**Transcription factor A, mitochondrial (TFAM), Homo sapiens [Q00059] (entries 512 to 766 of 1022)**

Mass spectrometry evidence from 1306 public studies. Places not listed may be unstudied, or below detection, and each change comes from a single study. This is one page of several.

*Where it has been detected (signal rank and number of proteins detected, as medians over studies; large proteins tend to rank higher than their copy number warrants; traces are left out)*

- pancreatic cancer cell lines | no. 1300 of 3500 (1 study)
- ileum | no. 1300 of 3500 (1 study)
- tumor pericytes | no. 1600 of 5600 (1 study)
- keratinocytes | no. 1400 of 4200 (5 studies, 1200 to 2800)
- myotubes | no. 1500 of 4800 (1 study)
- lung airway cells | no. 840 of 1500 (1 study)
- A549-ACE2 cells (Homo sapiens with Severe acute respiratory syndrome-related coronavirus) | no. 1700 of 5700 (1 study)
- Burkitt lymphoma tumor | no. 1500 of 4900 (1 study)
- hepatocytes | no. 1300 of 3500 (7 studies, 870 to 1600)
- pancreatic β-like cell spheroids | no. 1100 of 2400 (1 study)
- oral squamous cell carcinoma | no. 1500 of 4600 (1 study)
- hCMEC/D3 cells | no. 1600 of 5500 (2 studies, 1300 to 2000)
- Caki-2 cells | no. 1300 of 3300 (1 study)
- middle temporal gyrus | no. 1300 of 3200 (1 study)
- NCI-H2030 cells | no. 1700 of 5600 (2 studies, 980 to 2300)
- umbilical vein endothelial cells | no. 1600 of 5400 (5 studies, 900 to 2500)
- epidermis of skin equivalent | no. 1300 of 3700 (1 study)
- aortic smooth muscle cells | no. 1600 of 5300 (1 study)
- UM-UC-3 cells | no. 1400 of 4100 (2 studies, 860 to 2000)
- MD55A3 cells | no. 2000 of 7700 (1 study)
- olfactory mucosa | no. 1300 of 3300 (1 study)
- A-498 cells | no. 1600 of 5300 (2 studies, 1400 to 1900)
- hepatocyte spheroids | no. 1300 of 3200 (3 studies, 1200 to 1400)
- occipital cortex | no. 1400 of 3800 (1 study)
- BT-474 cells | no. 1800 of 6100 (3 studies, 1100 to 3400)
- pelvis | no. 1700 of 5400 (1 study)
- OCI cells | no. 1200 of 2900 (1 study)
- tonsil | no. 1600 of 5000 (1 study)
- spleen | no. 1300 of 3200 (1 study)
- A431/CCKBR cells | no. 1400 of 3500 (1 study)
- hTERT RPE-1 cells | no. 2000 of 7800 (2 studies, 1700 to 2400)
- CD8+ T cell clones | no. 1200 of 2800 (1 study)
- dorsolateral prefrontal cortex | no. 1200 of 2800 (1 study)
- SUIT-2 cells | no. 1100 of 2300 (2 studies, 980 to 1200)
- jejunal enteroids | no. 1900 of 6700 (1 study)
- KARPAS-45 cells | no. 1300 of 3400 (1 study)
- epidermal keratinocytes | no. 1300 of 3400 (2 studies, 1200 to 1400)
- white matter | no. 1400 of 3600 (3 studies, 1200 to 2100)
- meninges | no. 1200 of 2800 (2 studies, 1100 to 1400)
- HPAF-II cells | no. 1200 of 2700 (3 studies, 700 to 1800)
- cortical neurons | no. 1100 of 2200 (1 study)
- colorectal tumor | no. 1700 of 5100 (4 studies, 1400 to 2100)
- granulosa cells | no. 1500 of 4000 (4 studies, 1400 to 3000)
- subcutaneous adipose tissue | no. 1600 of 4800 (2 studies, 1300 to 2000)
- MRC-5 cells (Homo sapiens with Simian adenovirus Y25 with Severe acute respiratory syndrome coronavirus 2) | no. 1800 of 5900 (1 study)
- distal colon | no. 940 of 1600 (1 study)
- vertebra | no. 1800 of 5700 (1 study)
- iPS cells | no. 1500 of 3800 (4 studies, 700 to 1600)
- exocrine pancreas parenchyma | no. 1200 of 2500 (1 study)
- iPSC-derived endothelial cells | no. 1900 of 6700 (1 study)
- parietal cortex | no. 1400 of 3700 (1 study)
- monocytes | no. 1300 of 2900 (4 studies, 950 to 1700)
- HCT-15 cells | no. 1800 of 5900 (2 studies, 1300 to 2400)
- MRC-5 cells | no. 1800 of 5900 (1 study)
- low-density neutrophils | no. 1400 of 3200 (1 study)
- type 1 skeletal muscle fibers | no. 1000 of 1900 (1 study)
- fibroblasts (Homo sapiens with human cytomegalovirus) | no. 1900 of 6600 (1 study)
- right ventricle myocardium | no. 1200 of 2600 (1 study)
- A673 cells | no. 1900 of 5900 (2 studies, 1600 to 2100)
- A549 cells (Homo sapiens with Influenza B virus) | no. 1800 of 5300 (1 study)
- NIH:OVCAR-3 cells | no. 1700 of 4900 (1 study)
- DU145 cells | no. 1900 of 6200 (2 studies, 1800 to 2000)
- podocytes | no. 1300 of 2700 (2 studies, 1100 to 1400)
- bone marrow mesenchymal stromal cells | no. 1700 of 4800 (2 studies, 1400 to 2000)
- adipocytes | no. 1500 of 3700 (2 studies, 1300 to 1600)
- H1792 cells | no. 1300 of 2900 (1 study)
- activated CD4+ T cells | no. 1400 of 3400 (1 study)
- thyroid | no. 1100 of 2000 (2 studies, 1000 to 1200)
- hESC-derived organoids | no. 2100 of 7200 (1 study)
- proximal colon | no. 960 of 1600 (1 study)
- LPS141 cells | no. 2000 of 6600 (1 study)
- MelJuSo cells | no. 1700 of 5000 (2 studies, 1300 to 2200)
- HPAC cells | no. 1200 of 2400 (3 studies, 1100 to 3100)
- ABC-1 cells | no. 1400 of 3300 (1 study)
- pelvis bone marrow | no. 1800 of 5500 (1 study)
- monocyte-derived macrophages | no. 1900 of 5700 (5 studies, 1200 to 2400)
- BxPC-3 cells | no. 1400 of 3300 (3 studies, 1300 to 1400)
- NB1 cells | no. 2300 of 8300 (2 studies, 1900 to 2700)
- mesenchymal stem cells | no. 2100 of 6900 (2 studies, 2000 to 2100)
- MO3.13 cells | no. 1000 of 1700 (1 study)
- CaOV3 cells | no. 1800 of 5000 (1 study)
- lymph node | no. 1100 of 2000 (1 study)
- cholangiocytes | no. 2200 of 7500 (1 study)
- A549-hACE2 cells | no. 2100 of 6700 (1 study)
- brain microvascular endothelial cells | no. 1800 of 4900 (5 studies, 1400 to 2400)
- mesangial cells | no. 2100 of 6800 (1 study)
- frontal cortex | no. 1500 of 3700 (5 studies, 1000 to 1900)
- 786-O cells | no. 1200 of 2200 (1 study)
- iPSC-derived myoblasts | no. 1900 of 5700 (1 study)
- skull bone marrow | no. 1700 of 4300 (1 study)
- UMRC-2 cells | no. 1200 of 2400 (1 study)
- fibroblasts | no. 2100 of 6800 (5 studies, 900 to 3200)
- dermal lymphatic endothelial cells | no. 1700 of 4600 (1 study)
- SaOS-2 cells | no. 2100 of 7000 (1 study)
- DKFZ-BT40 cells | no. 1900 of 5600 (1 study)
- A549-hACE2 cells (Homo sapiens with Severe acute respiratory syndrome coronavirus 2) | no. 2100 of 6700 (1 study)
- WM-266-4 cells | no. 1300 of 2500 (1 study)
- HSB-2 cells | no. 1500 of 3300 (1 study)
- N/TERT keratinocytes | no. 1800 of 4700 (1 study)
- Capan-2 cells | no. 1300 of 2400 (3 studies, 870 to 1300)
- terminal ileum | no. 1000 of 1500 (1 study)
- fibroblasts (Homo sapiens with Murine respirovirus) | no. 2200 of 7300 (1 study)
- small airway | no. 1300 of 2600 (1 study)
- cancer-associated fibroblasts | no. 2100 of 6700 (2 studies, 1100 to 3100)
- RPTEC/TERT1 cells | no. 1600 of 4000 (1 study)
- olfactory bulb | no. 1500 of 3300 (1 study)
- H9 embryonic stem cells | no. 1800 of 4600 (1 study)
- brainstem | no. 1700 of 4000 (1 study)
- synovial fibroblasts | no. 1700 of 4100 (2 studies, 1300 to 2000)
- HFFF-TERT fibroblasts | no. 2200 of 6900 (2 studies, 1500 to 2800)
- premotor cortex | no. 1600 of 3700 (1 study)
- endometrium | no. 1700 of 4000 (1 study)
- H226 cells | no. 1500 of 3100 (1 study)
- OCI-Ly1 cells | no. 2400 of 7900 (1 study)
- skull | no. 1700 of 4200 (2 studies, 1600 to 1900)
- frontal lobe | no. 1400 of 3000 (1 study)
- blastocyst | no. 2000 of 5800 (1 study)
- ACH-3P cells | no. 1400 of 2600 (1 study)
- iPSC-derived macrophages | no. 2300 of 7200 (2 studies, 2200 to 2300)
- OMM2.5 cells | no. 1600 of 3400 (1 study)
- H1688 cells | no. 1300 of 2200 (1 study)
- articular chondrocytes | no. 2300 of 7200 (1 study)
- mitral valve | no. 1500 of 3000 (1 study)
- intracellular in epithelial cells (Pseudomonas aeruginosa with Homo sapiens) | no. 1800 of 4200 (1 study)
- meningioma | no. 1300 of 2100 (1 study)
- skin fibroblasts | no. 1800 of 4500 (5 studies, 1500 to 2500)
- THP-1 macrophages (Homo sapiens with Vaccinia virus) | no. 2300 of 7200 (1 study)
- SK-MEL-239 cells | no. 1900 of 4700 (1 study)
- CFPAC-1 cells | no. 1300 of 2200 (2 studies, 1200 to 1400)
- skin | no. 1900 of 4700 (5 studies, 1400 to 3500)
- HFFF-TERT fibroblasts (Homo sapiens with Vaccinia virus) | no. 2300 of 6900 (2 studies, 1600 to 3000)
- GAMG cells | no. 2300 of 7000 (2 studies)
- NCI-H929 cells | no. 2500 of 8500 (1 study)
- bone marrow mesenchymal stem cells | no. 2100 of 5500 (2 studies, 1700 to 2400)
- GSC456 glioblastoma stem cells | no. 2300 of 7000 (1 study)
- chronic lymphocytic leukemia cells | no. 1700 of 3800 (3 studies, 540 to 1700)
- vertebra bone marrow | no. 2100 of 5400 (1 study)
- KGN cells | no. 1800 of 4100 (3 studies, 1500 to 3300)
- medulla oblongata | no. 1500 of 2900 (1 study)
- epithelial cells | no. 1500 of 2900 (1 study)
- iPSC-derived retinal pigment epithelium | no. 2400 of 7600 (1 study)
- dermal fibroblasts | no. 2100 of 5800 (7 studies, 1200 to 3100)
- CHLA-266 cells | no. 1500 of 2700 (1 study)
- HEK293T cells (Homo sapiens with Severe acute respiratory syndrome coronavirus 2) | no. 2000 of 5200 (1 study)
- melanoma tumor | no. 1500 of 2700 (1 study)
- 92-1 cells | no. 1500 of 2900 (1 study)
- right atrial appendage | no. 1800 of 3900 (1 study)
- AsPC-1 cells | no. 2100 of 5300 (2 studies, 1700 to 2400)
- urinary bladder | no. 1900 of 4600 (1 study)
- Patu-T cells | no. 1500 of 2800 (1 study)
- THP-1 cells (Homo sapiens with Mycobacterium marinum) | no. 1600 of 3100 (1 study)
- A1847 cells | no. 1900 of 4400 (1 study)
- DKFZ-BT66 cells | no. 2200 of 5700 (1 study)
- IMR-90 cells | no. 2500 of 7500 (1 study)
- HFF-1 cells | no. 2000 of 4700 (4 studies, 1600 to 2800)
- skin organoid epidermis | no. 2400 of 7100 (1 study)
- PANC-1 and stellate cell co-culture | no. 1400 of 2200 (1 study)
- HCCLM3 cells | no. 2200 of 5800 (1 study)
- type 2 skeletal muscle fibers | no. 1300 of 1900 (1 study)
- Purkinje cells | no. 1700 of 3400 (1 study)
- H4 neuroglioma cells | no. 1700 of 3500 (1 study)
- colon mucosa | no. 1900 of 4200 (3 studies, 1000 to 2500)
- skin-derived mast cells | no. 1900 of 4100 (1 study)
- 2-cell embryo | no. 2300 of 6100 (1 study)
- air-liquid interface bronchial epithelial cultures (Homo sapiens with Rhinovirus C) | no. 1300 of 1900 (1 study)
- neuroepithelial stem cells | no. 1700 of 3200 (1 study)
- amniotic fluid cells | no. 1600 of 2700 (1 study)
- H4 cells | no. 2200 of 5100 (1 study)
- liver sinusoidal endothelial cells | no. 2500 of 6800 (1 study)
- RCC4 cells | no. 2400 of 6300 (1 study)
- blood neutrophils | no. 1900 of 3900 (8 studies, middle half 1700 to 2100)
- liver spheroids | no. 2300 of 5900 (1 study)
- HPDE cells | no. 1500 of 2500 (1 study)
- temporal lobe | no. 1900 of 3800 (1 study)
- HBLAK cells | no. 1500 of 2400 (1 study)
- glioblastoma tumor | no. 1700 of 3100 (1 study)
- monocytes (Homo sapiens with Zika virus) | no. 1600 of 2800 (1 study)
- MUTZ-3 cells | no. 2000 of 4200 (1 study)
- TIG-3 cells | no. 2600 of 6700 (1 study)
- epithelium overlying fibroblastic foci | no. 1600 of 2500 (1 study)
- cultured adipocytes | no. 2400 of 6000 (1 study)
- organotypic epidermis | no. 2600 of 6700 (1 study)
- LM3 cells | no. 2300 of 5300 (1 study)
- glomerulus | no. 1700 of 2900 (2 studies, 1300 to 2200)
- iPSC-derived microglia | no. 2600 of 6700 (2 studies, 2000 to 3300)
- esophageal epithelium | no. 1600 of 2500 (1 study)
- breast cell lines | no. 1600 of 2300 (1 study)
- microglia | no. 2800 of 7200 (1 study)
- paraganglioma | no. 1900 of 3500 (1 study)
- lentoid bodies | no. 3100 of 8700 (1 study)
- dentate gyrus | no. 2300 of 4900 (1 study)
- foreskin fibroblasts | no. 2900 of 7200 (1 study)
- neural stem cell spheroids | no. 1700 of 2600 (1 study)
- cultured breast cell line | no. 2800 of 6900 (1 study)
- HFF-1 cells (Homo sapiens with Human betaherpesvirus 5) | no. 2400 of 5100 (1 study)
- KURAMOCHI cells | no. 2400 of 5100 (1 study)
- JSQ-3 cells | no. 2000 of 3300 (1 study)
- intestinal epithelial cell monolayers | no. 2600 of 5500 (1 study)
- glioblastoma primary cells | no. 1900 of 3200 (1 study)
- jejunal mucosa | no. 2800 of 6400 (1 study)
- head and neck squamous cell carcinoma tumor | no. 3400 of 9200 (1 study)
- SCC61 cells | no. 2100 of 3300 (1 study)
- carotid atherosclerotic plaque | no. 2400 of 4400 (1 study)
- D283 Med cells | no. 3500 of 9600 (1 study)
- LM2 cells | no. 3100 of 7400 (1 study)
- SQ20B cells | no. 2100 of 3200 (1 study)
- olfactory neuroepithelial cells | no. 2000 of 2900 (1 study)
- cytotrophoblast progenitor cells | no. 2000 of 2900 (1 study)
- bronchial epithelial cells | no. 2600 of 4600 (2 studies, 1400 to 3700)
- HCC1937 cells | no. 2400 of 4100 (1 study)
- NCI-H838 cells | no. 2100 of 3100 (1 study)
- hepatic stellate cells | no. 3100 of 6400 (1 study)
- germinal vesicle oocytes | no. 3000 of 6000 (1 study)
- UPMM3 cells | no. 2200 of 3200 (1 study)
- placenta barrier model | no. 3200 of 7000 (1 study)
- BJ-5ta cells | no. 3100 of 6400 (1 study)
- SW1990 cells | no. 3300 of 7000 (1 study)
- IGROV1 cells | no. 2900 of 5200 (1 study)
- coronary artery smooth muscle cells | no. 2500 of 3800 (1 study)
- HFFF-TERT fibroblasts (Homo sapiens with human cytomegalovirus) | no. 3100 of 5800 (1 study)
- meibomian gland carcinoma cells | no. 2600 of 3800 (1 study)
- cardiac fibroblasts | no. 2700 of 3900 (1 study)
- aortic valve | no. 2600 of 3800 (1 study)
- lung microvascular endothelial cells | no. 3000 of 4600 (1 study)
- SCaBER cells | no. 3400 of 5400 (1 study)
- Ewing sarcoma cells | no. 4000 of 7300 (1 study)
- bronchial epithelial cells (Homo sapiens with Severe acute respiratory syndrome-related coronavirus) | no. 3700 of 5400 (1 study)
- bronchial epithelial cells (Homo sapiens with Severe acute respiratory syndrome coronavirus 2) | no. 3700 of 5400 (1 study)

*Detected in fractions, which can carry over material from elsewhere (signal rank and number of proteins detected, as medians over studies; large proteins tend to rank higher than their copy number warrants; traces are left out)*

- K562 cells, mitochondria soluble fraction | no. 60 of 2200 (1 study)
- HEK293 cells, mitochondria | no. 76 of 3100 (6 studies, 42 to 240)
- HL-60 cells, nucleus | no. 82 of 1900 (1 study)
- HEK293T cells, mitochondria | no. 100 of 2800 (3 studies, 56 to 640)
- HCT116 cells, mitochondria | no. 110 of 1900 (2 studies, 58 to 160)
- MOLM-13 cells, mitochondria | no. 160 of 2100 (1 study)
- PC-3 cells, membranes | no. 240 of 4600 (1 study)
- HAP1 cells, mitochondria | no. 190 of 2700 (1 study)
- U2OS cells, chromatin | no. 220 of 3600 (2 studies, 97 to 350)
- MDA-MB-231 cells, nucleus | no. 250 of 4600 (1 study)
- activated naive B cells, membranes | no. 68 of 290 (1 study)
- HEK293 cells, nucleus | no. 140 of 1200 (1 study)
- HAP1 cells, nucleus | no. 220 of 2400 (1 study)
- HEK293 cells, Sarkosyl-soluble fraction | no. 260 of 3300 (1 study)
- K562 cells, mitochondria | no. 290 of 3100 (1 study)
- MDS-L cells, nucleus | no. 270 of 2400 (1 study)
- K562 cells, mitochondria insoluble fraction | no. 310 of 2700 (1 study)
- HEK293F cells, nucleus | no. 430 of 5100 (1 study)
- K562 cells, NP-40-soluble fraction | no. 460 of 5400 (1 study)
- LAPC-4 cells, extracellular vesicles | no. 480 of 5600 (1 study)
- RPE-1 cells, cell-derived extracellular matrix | no. 230 of 1200 (1 study)
- MIA PaCa-2 cells, membranes | no. 340 of 2300 (1 study)
- KBM-7 cells, chromatin | no. 430 of 3200 (1 study)
- kidney organoids, extracellular matrix | no. 450 of 3500 (1 study)
- SH-SY5Y cells, cell surface | no. 370 of 2300 (1 study)
- MCF7 cells, membrane and organelle fraction | no. 330 of 1800 (1 study)
- HEK293 cells, nucleoplasm | no. 480 of 3700 (2 studies, 370 to 590)